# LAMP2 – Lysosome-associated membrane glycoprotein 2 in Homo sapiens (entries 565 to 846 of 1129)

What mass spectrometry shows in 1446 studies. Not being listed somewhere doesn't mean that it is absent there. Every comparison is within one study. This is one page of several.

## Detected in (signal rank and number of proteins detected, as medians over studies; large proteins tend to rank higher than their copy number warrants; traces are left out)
lymph node perfusate — rank 980 of 1500 (1 study)
BPH1 cells — rank 1000 of 1600 (1 study)
NT2-D1 cells — rank 1800 of 4800 (1 study)
RPMI-8226 cells — rank 2000 of 6200 (2 studies, 1600 to 2400)
left ventricle myocardium — rank 1300 of 2700 (1 study)
H4 neuroglioma cells — rank 1500 of 3500 (1 study)
THP-1 macrophages (Homo sapiens with Vaccinia virus) — rank 2200 of 7200 (1 study)
HT-1080 cells — rank 1900 of 5000 (5 studies, 1100 to 2700)
head and neck squamous cell carcinoma tumor — rank 2500 of 9200 (1 study)
skin-derived mast cells — rank 1700 of 4100 (1 study)
Ramos cells — rank 1800 of 4300 (4 studies, 880 to 2500)
HEK293 Flp-In cells — rank 2500 of 8400 (1 study)
right ventricle myocardium — rank 1400 of 2600 (1 study)
epithelium overlying fibroblastic foci — rank 1400 of 2500 (1 study)
enteroids — rank 2100 of 6300 (1 study)
transplanted colon organoids — rank 1800 of 4700 (1 study)
type 1 skeletal muscle fibers — rank 1200 of 1900 (1 study)
KMS-34 cells — rank 1900 of 4700 (1 study)
A549-hACE2 cells (Homo sapiens with Severe acute respiratory syndrome coronavirus 2) — rank 2200 of 6700 (1 study)
SUIT-2 cells — rank 1200 of 2100 (1 study)
Huh7 cells (Homo sapiens with SARS coronavirus) — rank 2200 of 6500 (1 study)
myoblasts — rank 1600 of 3400 (1 study)
MOLT-16 cells — rank 1600 of 3400 (1 study)
SUP-T1 cells — rank 1500 of 3100 (1 study)
retina — rank 1800 of 4100 (2 studies, 510 to 3000)
monocytes — rank 1500 of 2900 (4 studies, 960 to 2300)
pancreatic tumor stroma — rank 1200 of 1900 (1 study)
HEL92.1.7 cells — rank 2100 of 5800 (1 study)
SCC13 cells — rank 1800 of 4400 (1 study)
RPTEC/TERT1 cells — rank 1800 of 4000 (1 study)
LN-229 cells — rank 1500 of 2900 (1 study)
iPSC-derived podocytes — rank 1600 of 3400 (1 study)
cultured cancer cells — rank 2600 of 8300 (1 study)
TT cells — rank 2600 of 8100 (1 study)
hippocampal graft (Homo sapiens with Mus musculus) — rank 2500 of 7600 (1 study)
C-28/I2 cells — rank 1800 of 3800 (1 study)
HBEC3-KT cells — rank 1900 of 4600 (1 study)
QH cells — rank 1700 of 3500 (1 study)
KYSE-270 cells — rank 2600 of 8300 (1 study)
UM-UC-3 cells — rank 1800 of 4100 (2 studies, 1600 to 2100)
type 2 skeletal muscle fibers — rank 1300 of 1900 (1 study)
B cells — rank 2000 of 4900 (2 studies, 770 to 3200)
A431/CCKBR cells — rank 1700 of 3500 (1 study)
cancer-associated fibroblasts — rank 2400 of 6700 (2 studies, 830 to 3900)
osteoblasts — rank 2400 of 7100 (1 study)
ovarian clear cell carcinoma cells — rank 2300 of 6100 (1 study)
HPAC cells — rank 1400 of 2400 (3 studies, 1200 to 2400)
uterine fluid — rank 1400 of 2400 (1 study)
CD8+ T cells — rank 1500 of 2800 (2 studies, 1400 to 1600)
SiHa cells (Homo sapiens with Human papillomavirus type 16) — rank 1800 of 3900 (1 study)
monocytes (Homo sapiens with Zika virus) — rank 1600 of 2800 (1 study)
TEX cells — rank 2400 of 6800 (1 study)
PANC-1 and stellate cell co-culture — rank 1300 of 2000 (1 study)
embryoid bodies — rank 2500 of 7200 (1 study)
MO3.13 cells — rank 1700 of 3200 (1 study)
induced regulatory T cells — rank 1700 of 3500 (1 study)
CHLA-266 cells — rank 1600 of 2700 (1 study)
VM-Cub-1 cells — rank 1500 of 2400 (1 study)
adipocytes — rank 1700 of 3000 (1 study)
internal thoracic artery endothelial cells — rank 1600 of 3000 (1 study)
HFFF-TERT fibroblasts — rank 2500 of 6900 (2 studies, 1600 to 3400)
neural stem cell spheroids — rank 1600 of 2600 (1 study)
RT-112 cells — rank 1500 of 2600 (1 study)
lymphoblastoid cells — rank 1800 of 3600 (2 studies, 1800 to 1900)
trophectoderm stem cells — rank 1700 of 3000 (1 study)
LN-18 cells — rank 1500 of 2300 (1 study)
SK-N-BE(2) cells — rank 2500 of 6600 (2 studies, 2300 to 2700)
SEM cells — rank 2800 of 8100 (1 study)
urinary bladder — rank 2100 of 4600 (1 study)
PL45 cells — rank 1500 of 2500 (1 study)
A673 cells — rank 2400 of 5900 (2 studies, 2300 to 2400)
SK-MEL-239 cells — rank 2100 of 4700 (1 study)
Ewing sarcoma xenograft tumors (Homo sapiens with Mus musculus) — rank 2300 of 5600 (1 study)
DLD-1 cells — rank 2300 of 5600 (6 studies, 510 to 3400)
pericytes (Homo sapiens with Human immunodeficiency virus 1 with Severe acute respiratory syndrome coronavirus 2) — rank 2500 of 6500 (1 study)
lymph node — rank 1400 of 2000 (1 study)
ileum — rank 1800 of 3500 (1 study)
pericytes (Homo sapiens with Severe acute respiratory syndrome coronavirus 2) — rank 2500 of 6500 (1 study)
kidney cortex — rank 2100 of 4600 (2 studies, 2100 to 2200)
A549 cells (Homo sapiens with Human adenovirus C serotype 5) — rank 2300 of 5600 (1 study)
mesenchymal stem cells — rank 2200 of 4800 (4 studies, 740 to 3700)
RKO cells — rank 2400 of 5900 (7 studies, 1200 to 3800)
dental pulp stem cells — rank 2100 of 4400 (1 study)
monocyte-derived dendritic cells — rank 1500 of 2100 (1 study)
CFPAC-1 cells — rank 1500 of 2200 (2 studies, 1400 to 1600)
cortical organoids — rank 2200 of 4800 (5 studies, 510 to 3000)
HFFF-TERT fibroblasts (Homo sapiens with Vaccinia virus) — rank 2700 of 6900 (2 studies, 1900 to 3500)
SGBS preadipocytes — rank 1600 of 2600 (1 study)
small airway — rank 1600 of 2600 (1 study)
LS174T cells — rank 2500 of 6000 (1 study)
SW1463 cells — rank 3000 of 8600 (1 study)
melanoma tumor — rank 1700 of 2700 (1 study)
WaGa cells (Homo sapiens with Merkel cell polyomavirus) — rank 2100 of 4200 (1 study)
muscle-tendon tissue — rank 1800 of 3000 (1 study)
telencephalic organoids — rank 2500 of 5900 (1 study)
RD cells (Homo sapiens with Enterovirus A71) — rank 1700 of 2600 (1 study)
iPS cells — rank 2100 of 3800 (4 studies, 1800 to 2300)
JeKo-1 cells — rank 2500 of 5500 (1 study)
Caki-2 cells — rank 1900 of 3300 (1 study)
colon submucosa/wall — rank 1800 of 3000 (1 study)
HFFF2 cells (Homo sapiens with Human betaherpesvirus 5) — rank 2800 of 6800 (1 study)
temporal lobe — rank 2100 of 3800 (1 study)
endothelial cells — rank 2200 of 4300 (1 study)
paraganglioma — rank 2000 of 3500 (1 study)
HCT116 cells — rank 2600 of 6000 (23 studies, middle half 2100 to 3500)
HLE-B3 cells — rank 2300 of 4600 (1 study)
CD34+ hematopoietic stem/progenitor cells — rank 2800 of 7000 (1 study)
right atrial appendage — rank 2100 of 3900 (1 study)
lymphoma cell lines — rank 3300 of 9100 (1 study)
OE33 cells — rank 2300 of 4600 (2 studies, 2100 to 2500)
meibomian gland carcinoma cells — rank 2100 of 3800 (1 study)
MRC-5 cells — rank 2100 of 3600 (2 studies, 650 to 3500)
iPSC-derived neural cells — rank 3100 of 8300 (1 study)
pericytes — rank 2800 of 6500 (1 study)
SU.86.86 cells — rank 3100 of 7900 (1 study)
premotor cortex — rank 2100 of 3700 (1 study)
thymus — rank 1900 of 3100 (1 study)
nasal epithelium ALI culture — rank 2300 of 4300 (1 study)
pancreatic neuroendocrine neoplasm — rank 2900 of 7000 (1 study)
naive pluripotent stem cells — rank 2300 of 4300 (1 study)
MCF7-TR cells — rank 2000 of 3100 (1 study)
activated CD4+ T cells — rank 2100 of 3400 (1 study)
peripheral blood mononuclear cells — rank 2800 of 6100 (4 studies, 1100 to 3600)
GP2d cells — rank 2800 of 6200 (1 study)
heart left ventricle — rank 2900 of 6800 (2 studies, 1800 to 4000)
HCCLM3 cells — rank 2800 of 5800 (1 study)
HFF cells infected with parasites (Toxoplasma gondii with Homo sapiens) — rank 2300 of 4000 (1 study)
fibroblastic foci — rank 1900 of 2700 (1 study)
imBMEP-A cells — rank 2200 of 3500 (1 study)
neuroepithelial stem cells — rank 2100 of 3200 (1 study)
MOLT-4 cells — rank 2900 of 6100 (1 study)
HMEC-1 cells — rank 2100 of 3300 (1 study)
honeycomb cyst airway — rank 2200 of 3500 (1 study)
AsPC-1 cells — rank 2700 of 5300 (2 studies, 2700 to 2800)
92-1 cells — rank 2000 of 2900 (1 study)
U1 cells (Homo sapiens with Human immunodeficiency virus 1) — rank 3000 of 6400 (1 study)
nasal epithelium ALI culture (Homo sapiens with Severe acute respiratory syndrome coronavirus 2) — rank 2500 of 4300 (1 study)
RERF-LC-KJ cells — rank 2100 of 3300 (1 study)
giant cell tumor of bone cells — rank 3200 of 7000 (1 study)
fibroblasts (Homo sapiens with human cytomegalovirus) — rank 3100 of 6600 (1 study)
occipital artery — rank 2500 of 4200 (1 study)
SK-N-BE(2) cells (Homo sapiens with Human alphaherpesvirus 3) — rank 2800 of 5600 (1 study)
NCI-H1568 cells — rank 3200 of 7200 (1 study)
HFFF-TERT fibroblasts (Homo sapiens with Human betaherpesvirus 5) — rank 3000 of 6200 (1 study)
iPSC-derived cardiomyocyte differentiation culture — rank 2600 of 4400 (1 study)
A-498 cells — rank 2900 of 5300 (2 studies, 2100 to 3600)
HFFF-TERT fibroblasts (Homo sapiens with human cytomegalovirus) — rank 3000 of 5800 (1 study)
OCI-Ly1 cells — rank 3500 of 7900 (1 study)
colon mucosa — rank 2700 of 4600 (2 studies, 2400 to 3000)
luminal progenitor cells — rank 3000 of 5800 (1 study)
D283 Med cells — rank 3900 of 9600 (1 study)
hippocampus — rank 2800 of 4800 (1 study)
kidney tubulointerstitium — rank 3300 of 6800 (1 study)
iPSC-derived neuronal cells — rank 3500 of 7600 (1 study)
1BR3-hTERT cells — rank 3500 of 7400 (1 study)
SKOV3-IP1 cells — rank 3200 of 6300 (1 study)
A1847 cells — rank 2700 of 4400 (1 study)
HK-2 cells (Homo sapiens with Severe acute respiratory syndrome coronavirus 2) — rank 2700 of 4300 (1 study)
SK-N-SH cells (Homo sapiens with Severe acute respiratory syndrome coronavirus 2) — rank 2800 of 4600 (1 study)
LM3 cells — rank 3000 of 5300 (1 study)
right atrium — rank 3000 of 5300 (1 study)
LM2 cells — rank 3500 of 7400 (1 study)
CD4+CCR6+ T cells — rank 2900 of 5000 (1 study)
bone marrow mesenchymal stem cells — rank 3100 of 5500 (2 studies, 1800 to 4400)
pheochromocytoma cells — rank 2500 of 3600 (1 study)
AC16 cells (Homo sapiens with Severe acute respiratory syndrome coronavirus 2) — rank 2800 of 4400 (1 study)
QBI-293 cells — rank 3500 of 7000 (1 study)
temporal artery — rank 2700 of 4200 (1 study)
MEL202 R625G-DEG cells — rank 3800 of 7900 (1 study)
left atrium — rank 3100 of 5300 (1 study)
HaCaT cells (Homo sapiens with Human alphaherpesvirus 1) — rank 3300 of 5800 (1 study)
OV81.2 cells — rank 3800 of 7200 (1 study)
Panc 10.05 cells — rank 3300 of 5500 (1 study)
SNU-C5 cells (Homo sapiens with Escherichia coli) — rank 4400 of 9100 (1 study)
osteosarcoma cells — rank 3900 of 7100 (1 study)
MRC-5 cells (Homo sapiens with Simian adenovirus Y25 with Severe acute respiratory syndrome coronavirus 2) — rank 3600 of 5900 (1 study)
blastocyst — rank 3500 of 5800 (1 study)
fibroblasts (Homo sapiens with Human betaherpesvirus 5) — rank 3900 of 6900 (1 study)
SNU-C5 cells — rank 4200 of 8000 (1 study)
neurons — rank 3600 of 5800 (1 study)
double-positive cells — rank 3600 of 5800 (1 study)
KM12L4a cells — rank 3600 of 5600 (1 study)
germinal vesicle oocytes — rank 3800 of 6000 (1 study)
tumor — rank 3900 of 6200 (1 study)
cancer cell lines — rank 4100 of 6600 (1 study)
testis — rank 3900 of 5700 (1 study)
SW1990 cells — rank 4400 of 7000 (1 study)
synovial membrane — rank 4600 of 7000 (1 study)
renal proximal tubular epithelial cells — rank 4800 of 7500 (1 study)
renal proximal tubular epithelial cells (Homo sapiens with BK polyomavirus) — rank 4800 of 7500 (1 study)
A549 cells (Homo sapiens with Simian adenovirus Y25 with Severe acute respiratory syndrome coronavirus 2) — rank 4500 of 6400 (1 study)
urothelial cells — rank 5000 of 7500 (1 study)
urothelial cells (Homo sapiens with BK polyomavirus) — rank 5100 of 7500 (1 study)
RC-K8 cells — rank 5400 of 7800 (1 study)
JJN-3 cells — rank 5800 of 8400 (1 study)
KCNR cells — rank 5900 of 8700 (1 study)
NCI-H929 cells — rank 5900 of 8500 (1 study)

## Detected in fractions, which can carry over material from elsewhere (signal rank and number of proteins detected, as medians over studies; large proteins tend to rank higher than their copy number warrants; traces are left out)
HEK293T cells, lysosomes — rank 10 of 2700 (1 study)
IMR-90 cells, lysosomes — rank 22 of 1300 (1 study)
ARPE-19 cells, late endosomes — rank 33 of 2400 (1 study)
K562 cells, lysosomes — rank 45 of 3700 (1 study)
K562 cells, mitochondria insoluble fraction — rank 49 of 2700 (1 study)
vascular smooth muscle cells, extracellular vesicles — rank 59 of 3900 (1 study)
MM.1S cells, cell surface — rank 70 of 2900 (1 study)
AMO-1 cells, cell surface — rank 83 of 3400 (1 study)
OMM2.5 cells, extracellular vesicles — rank 60 of 1600 (1 study)
blood plasma, perchloric acid-soluble fraction — rank 49 of 660 (1 study)
HepG2 cells, mitochondria — rank 78 of 1700 (1 study)
brain white matter, myelin — rank 130 of 4600 (1 study)
ARPE-19 cells, early endosomes — rank 110 of 2600 (1 study)
lung adenocarcinoma cell lines, membranes — rank 100 of 2200 (1 study)
foreskin fibroblasts, cytoplasm — rank 170 of 5900 (1 study)
DOK cells, migrasomes — rank 110 of 2300 (1 study)
MDA-MB-231 cells, cell surface — rank 34 of 170 (1 study)
glioblastoma cells, mitochondria-associated membranes — rank 250 of 7500 (1 study)
SW480 cells, culture medium — rank 220 of 5100 (1 study)
skin, amyloid fibril extract — rank 140 of 1900 (1 study)
MDA-MB-231 cells, perchloric acid-soluble fraction — rank 75 of 540 (1 study)
U2OS cells, mitochondrial membranes — rank 200 of 3600 (1 study)
IMR-90 cells, soluble fraction — rank 340 of 7100 (1 study)
mesenchymal stromal cells, extracellular vesicles — rank 190 of 2200 (1 study)
HEK293 cells, mitochondria — rank 230 of 3100 (4 studies, 100 to 490)
urine, extracellular vesicles — rank 180 of 1600 (6 studies, 68 to 490)
T128 cells, cell surface — rank 240 of 2800 (1 study)
MIHA cells, extracellular vesicles — rank 210 of 1800 (1 study)
A549 cells, late endosomes (Homo sapiens with Influenza A virus) — rank 430 of 7200 (1 study)
RPE1 cells, DNA-protein cross-links — rank 250 of 2200 (1 study)
MHCC97L cells, culture medium — rank 190 of 1100 (1 study)
blood plasma, depleted of abundant proteins — rank 170 of 860 (15 studies, middle half 140 to 230)
HEK293 cells, exported nanoparticle-condensate complexes — rank 290 of 2500 (1 study)
MDA-MB-231 cells, extracellular vesicles — rank 230 of 1600 (4 studies, 75 to 450)
ARPE-19 cells, extracellular vesicles — rank 260 of 1700 (1 study)
rhabdomyosarcoma cells, membranes — rank 430 of 4500 (1 study)
OVCAR-8 cells, cell surface — rank 230 of 1300 (1 study)
HEK293F cells, microsomes — rank 390 of 3500 (1 study)
MCF7 cells, membrane and organelle fraction — rank 280 of 1800 (1 study)
cerebrospinal fluid, depleted of abundant proteins — rank 180 of 750 (3 studies, 91 to 260)
myoblasts, membranes — rank 370 of 3000 (1 study)
BJAB cells, cell surface — rank 210 of 940 (1 study)
K562 cells, mitochondria soluble fraction — rank 320 of 2200 (1 study)
apoptotic bodies, extracellular vesicles — rank 340 of 2200 (1 study)
endometrial tumor, extracellular vesicles — rank 220 of 900 (1 study)
virions (Zaire ebolavirus with Homo sapiens) — rank 430 of 3300 (1 study)
BxPC-3 cells, culture medium — rank 380 of 2600 (1 study)
metastatic melanoma tissue, extracellular vesicles — rank 600 of 6000 (1 study)
blood plasma, extracellular vesicles — rank 330 of 1900 (2 studies, 210 to 460)
MCF10A cells, extracellular vesicles — rank 250 of 1000 (1 study)
blood serum, depleted of abundant proteins — rank 220 of 740 (3 studies, 64 to 240)
RT4 cells, amyloid fraction — rank 290 of 1300 (1 study)
HepG2 cells, culture medium — rank 280 of 1100 (1 study)
HCC4018 cells, culture medium — rank 320 of 1500 (1 study)
L363 cells, cell surface — rank 450 of 3000 (1 study)
myotubes, culture medium — rank 420 of 2500 (1 study)
HL-60 cells, SMA-resistant membranes — rank 310 of 1400 (1 study)
HCT116 cells, membranes — rank 520 of 3800 (1 study)
adipocytes, mitochondria — rank 380 of 2000 (1 study)
K562 cells, lysosomal insoluble fraction — rank 520 of 3600 (1 study)
glioma cells, extracellular vesicles — rank 270 of 980 (1 study)
C91/PL cells, virions (Homo sapiens with Human T-lymphotropic virus 1) — rank 400 of 2100 (1 study)
amniotic fluid, extracellular vesicles — rank 580 of 4100 (2 studies, 480 to 680)
MIA PaCa-2 cells, culture medium — rank 470 of 2600 (1 study)
3D bone model, culture medium — rank 440 of 2300 (1 study)
MRC-5 cells, membranes — rank 500 of 2800 (1 study)
RS4;11 cells, cell surface — rank 500 of 2600 (1 study)
glomerulus, cellular fraction — rank 470 of 2300 (1 study)
NCI-H2081 cells, culture medium — rank 380 of 1400 (1 study)
PLB-985 cells, extracellular vesicles (Homo sapiens with Aspergillus fumigatus) — rank 390 of 1500 (1 study)
HEK293T cells, mitochondria — rank 530 of 2800 (2 studies, 450 to 610)
RPMI 8226 cells, cell surface — rank 490 of 2400 (1 study)
PLB-985 cells, extracellular vesicles — rank 400 of 1500 (1 study)
virions (Human betaherpesvirus 5 with Homo sapiens) — rank 540 of 2800 (1 study)
P493-6 cells, membranes — rank 550 of 2700 (1 study)
SK-N-AS cells, plasma membrane — rank 700 of 4400 (1 study)
ascites, extracellular vesicles — rank 420 of 1500 (1 study)
IMR-90 cells, insoluble fraction — rank 940 of 7300 (1 study)
engineered vascular tissue, soluble extract — rank 1000 of 8100 (1 study)
HEK293F cells, cytoplasm — rank 850 of 5700 (1 study)
Caco-2 cells, extracellular vesicles — rank 460 of 1700 (1 study)
HEK293 cells, soluble fraction — rank 770 of 4300 (1 study)
SH-SY5Y cells, cell surface — rank 580 of 2300 (1 study)
kidney tubulointerstitium, cellular fraction — rank 540 of 2000 (1 study)
BEAS-2B cells, cytoplasm — rank 760 of 3800 (1 study)